**Protein content of human AGS gastric cancer cells carrying a 1q trisomy [1-349 of 7684]**

AGS is a human gastric adenocarcinoma cell line. The parental line carries three copies of the long arm of chromosome 1 (1q), a copy-number gain frequent in tumours. Whole-cell lysates were digested and analysed by label-free data-independent acquisition mass spectrometry.

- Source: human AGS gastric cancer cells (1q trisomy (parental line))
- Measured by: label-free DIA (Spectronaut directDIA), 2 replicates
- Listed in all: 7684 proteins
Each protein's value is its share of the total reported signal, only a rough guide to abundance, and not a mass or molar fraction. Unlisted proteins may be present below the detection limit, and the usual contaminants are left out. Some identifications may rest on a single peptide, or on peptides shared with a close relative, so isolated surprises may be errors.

1. ACTB  3.2%
2. H2AC11/H2AC7/H2AC12/…  1.4%
3. S100A6  1.2%
4. EEF1A1  1.1%
5. KRT8  1%
6. ANXA2  0.65%
7. S100A11  0.64%
8. TUBA1A  0.64%
9. TUBB4B  0.62%
10. HSP90AB1  0.62%
11. H4C1  0.56%
12. ACTN1  0.53%
13. PKM  0.53%
14. PFN1  0.52%
15. SND1  0.51%
16. GAPDH  0.43%
17. RPS27A  0.43%
18. KRT18  0.42%
19. YWHAB  0.41%
20. HNRNPC  0.4%
21. H2BC18/H2BC9  0.39%
22. H3C15  0.37%
23. KRT19  0.37%
24. PPIA  0.36%
25. HSPA8  0.36%
26. ENO1  0.35%
27. LDHA  0.35%
28. CFL1  0.33%
29. PDIA3  0.33%
30. RDX  0.31%
31. HNRNPK  0.3%
32. PRDX1  0.3%
33. HSP90B1  0.29%
34. HNRNPA2B1  0.28%
35. TUBB  0.28%
36. LMNA  0.28%
37. H1-2  0.26%
38. ALDOA  0.26%
39. TPM4  0.24%
40. RPS25  0.24%
41. YWHAZ  0.23%
42. FLNA  0.23%
43. ACTG1  0.23%
44. NME2  0.23%
45. EIF4A1  0.22%
46. EEF2  0.22%
47. HSPA5  0.21%
48. HSP90AA1  0.21%
49. RPL18  0.21%
50. CRIP1  0.21%
51. HNRNPU  0.2%
52. MIF  0.2%
53. HSPE1  0.2%
54. HSPD1  0.19%
55. HNRNPA1  0.19%
56. TPI1  0.19%
57. RPS13  0.18%
58. RPL6  0.18%
59. PGK1  0.18%
60. DPYSL5  0.18%
61. LDHB  0.18%
62. GSTP1  0.18%
63. RPS6  0.18%
64. RPS4X  0.18%
65. RAN  0.18%
66. TUBB2A  0.18%
67. RPS10  0.18%
68. ACTN4  0.17%
69. TRIM28  0.17%
70. TXN  0.17%
71. LGALS1  0.17%
72. HSPA1A/HSPA1B  0.17%
73. NPM1  0.17%
74. SLC25A5  0.17%
75. CALR  0.16%
76. CLTC  0.16%
77. PRDX6  0.16%
78. FLNB  0.16%
79. SERPINH1  0.16%
80. TUBA4A  0.15%
81. RPS7  0.15%
82. RPLP2  0.15%
83. MDH2  0.15%
84. RPL8  0.15%
85. RPL4  0.15%
86. NCL  0.15%
87. RPLP1  0.15%
88. RPL19  0.15%
89. PCBP2  0.15%
90. CALM1/CALM2/CALM3  0.14%
91. RPL13  0.14%
92. MAP3K10  0.14%
93. P4HB  0.14%
94. ARF3  0.14%
95. DHX9  0.14%
96. RPSA  0.14%
97. EEF1D  0.14%
98. S100P  0.14%
99. IQCA1  0.14%
100. RPL7  0.14%
101. RPS3  0.14%
102. RPS16  0.13%
103. RPS8  0.13%
104. PDIA6  0.13%
105. GSTO1  0.13%
106. DNAH14  0.13%
107. RPS18  0.13%
108. HSPA9  0.13%
109. ATP5F1A  0.13%
110. RPL22  0.13%
111. MYH10  0.12%
112. RPL27A  0.12%
113. RPS2  0.12%
114. RPL30  0.12%
115. RPS9  0.12%
116. RPS14  0.12%
117. SRSF1  0.12%
118. PGAM1  0.12%
119. TXNDC5  0.12%
120. RPL7A  0.12%
121. HNRNPD  0.12%
122. RPS3A  0.12%
123. MYH14  0.12%
124. CTSD  0.12%
125. RACK1  0.12%
126. PPIB  0.12%
127. AHCY  0.12%
128. CLIC1  0.12%
129. SFN  0.12%
130. HNRNPM  0.11%
131. H1-5  0.11%
132. EIF5A  0.11%
133. HNRNPH1  0.11%
134. ATP5F1B  0.11%
135. SLC2A1  0.11%
136. ISG15  0.11%
137. ACTA2  0.11%
138. RPS20  0.11%
139. RPS15A  0.11%
140. EZR  0.11%
141. RTN4  0.11%
142. S100A10  0.11%
143. GPI  0.11%
144. RPL12  0.11%
145. CCT3  0.11%
146. MYH9  0.1%
147. DSP  0.1%
148. RAB22A  0.1%
149. RPS12  0.1%
150. RPL15  0.1%
151. PLEC  0.1%
152. SRSF3  0.1%
153. RPL27  0.1%
154. MYOF  0.1%
155. SFPQ  0.1%
156. HAS1  0.1%
157. DDX39B  0.099%
158. ARPC4  0.099%
159. RPL13A  0.099%
160. SLC25A3  0.099%
161. PRMT1  0.098%
162. EFTUD2  0.098%
163. TAGLN2  0.098%
164. RPS19  0.097%
165. RPL10A  0.097%
166. IQGAP1  0.097%
167. TUBB6  0.096%
168. VCP  0.096%
169. PPA1  0.095%
170. TAGLN  0.095%
171. EEF1G  0.095%
172. RPL29  0.094%
173. CYP27A1  0.094%
174. PDIA4  0.094%
175. YWHAE  0.093%
176. TACC3  0.093%
177. SYNCRIP  0.093%
178. RPL17  0.092%
179. UBE2V1  0.092%
180. MACROH2A1  0.092%
181. RPL14  0.092%
182. AHNAK  0.091%
183. ATP1A1  0.091%
184. ILF2  0.09%
185. MYL6  0.089%
186. PABPC1  0.088%
187. RPL28  0.088%
188. BUB1  0.087%
189. RPL35  0.087%
190. PCBP1  0.087%
191. RPLP0  0.087%
192. FASN  0.087%
193. IDH1  0.086%
194. JPT1  0.086%
195. TRAK1  0.086%
196. CAP1  0.086%
197. SET  0.085%
198. RPL10  0.084%
199. TKT  0.084%
200. HYOU1  0.084%
201. RPL31  0.084%
202. PTGES3  0.083%
203. MYL12B/MYL12A  0.083%
204. DSTN  0.082%
205. LGALS3  0.082%
206. HMGA1  0.082%
207. EEF1B2  0.082%
208. UBA1  0.082%
209. FAU  0.082%
210. CTTN  0.081%
211. PTMA  0.081%
212. RPL3  0.081%
213. GLYR1  0.081%
214. RPL11  0.081%
215. CCT2  0.08%
216. RPS5  0.08%
217. RPS27L  0.079%
218. NIPAL4  0.078%
219. SRSF2  0.078%
220. WDR1  0.078%
221. H2BC11/H2BC3/H2BC21  0.077%
222. ARF4  0.077%
223. KPNB1  0.077%
224. STMN1  0.077%
225. RPL23  0.076%
226. HNRNPA3  0.075%
227. PEBP1  0.075%
228. PAFAH1B3  0.075%
229. MATR3  0.075%
230. MT-CO2  0.074%
231. RPS11  0.073%
232. MVP  0.072%
233. PTBP1  0.072%
234. FABP5  0.071%
235. GDI2  0.071%
236. FUBP1  0.071%
237. RPL18A  0.071%
238. EPPK1  0.071%
239. RPS21  0.071%
240. ALDOC  0.071%
241. CAPN1  0.071%
242. RPL35A  0.071%
243. SPTAN1  0.071%
244. RAB11B  0.07%
245. TAF15  0.07%
246. EIF4G1  0.07%
247. CCT7  0.07%
248. PPP2CB  0.07%
249. RNPEP  0.069%
250. PSME1  0.069%
251. PPP1CA  0.069%
252. EMB  0.069%
253. CANX  0.069%
254. GOT2  0.069%
255. SNRPD3  0.068%
256. CSE1L  0.068%
257. RCC2  0.068%
258. SERBP1  0.068%
259. ANXA11  0.067%
260. XRCC5  0.066%
261. CS  0.066%
262. GAPDHS  0.065%
263. CCT5  0.065%
264. EIF2S1  0.065%
265. SERPINB6  0.065%
266. VDAC1  0.065%
267. RCC1  0.065%
268. NAMPT  0.065%
269. RPL34  0.065%
270. MAP4  0.064%
271. ARHGDIA  0.064%
272. EIF2S3  0.064%
273. GASK1B  0.064%
274. PGM2  0.064%
275. DDOST  0.064%
276. SLC3A2  0.064%
277. DDX5  0.064%
278. MARS1  0.063%
279. RPL36  0.063%
280. PRDX2  0.063%
281. SH3BP4  0.063%
282. NAP1L1  0.063%
283. RAB10  0.063%
284. RPS26  0.062%
285. COX5A  0.062%
286. SPTBN1  0.062%
287. MAL2  0.062%
288. NEDD8  0.061%
289. UBE2N  0.061%
290. MSN  0.061%
291. XRCC6  0.061%
292. SRSF6  0.061%
293. CTSE  0.061%
294. DDX3X  0.061%
295. CAPNS1  0.06%
296. FKBP3  0.06%
297. EEF1A2  0.06%
298. RPS28  0.06%
299. PCNA  0.06%
300. DHX8  0.06%
301. VAT1  0.06%
302. RALY  0.06%
303. HADHB  0.059%
304. ILF3  0.059%
305. RPL9  0.059%
306. HSP90AB2P  0.059%
307. TNS3  0.059%
308. LAMP1  0.059%
309. EFCAB5  0.059%
310. IMPDH2  0.058%
311. HSPB1  0.058%
312. NONO  0.058%
313. SHMT2  0.058%
314. AHSA1  0.058%
315. TMSB10  0.058%
316. ACLY  0.058%
317. PPP2R1A  0.058%
318. TUFM  0.058%
319. RPS23  0.058%
320. SLC1A5  0.057%
321. RPL24  0.057%
322. HSPA4  0.057%
323. SYNE1  0.057%
324. MTHFD1  0.056%
325. SUGP2  0.056%
326. CCT8  0.056%
327. PRKDC  0.056%
328. YWHAQ  0.056%
329. CLTB  0.056%
330. TCP1  0.056%
331. RPL23A  0.056%
332. PARP9  0.056%
333. H2AC21  0.056%
334. SLC12A2  0.056%
335. CCT6A  0.056%
336. PA2G4  0.056%
337. CDC42  0.055%
338. TPT1  0.055%
339. ITGA6  0.055%
340. SF3B2  0.055%
341. RPL26  0.055%
342. C1QBP  0.055%
343. ELAVL1  0.055%
344. OLA1  0.055%
345. GANAB  0.054%
346. PHB1  0.054%
347. MDH1  0.054%
348. EIF4B  0.054%
349. UBE2L3  0.053%

Simple-epithelial keratins 8, 18 and 19 rank among the most abundant proteins, as expected for a carcinoma line. S100A6, S100A11 and annexin A2 also sit near the top, alongside actin, tubulins and glycolytic enzymes.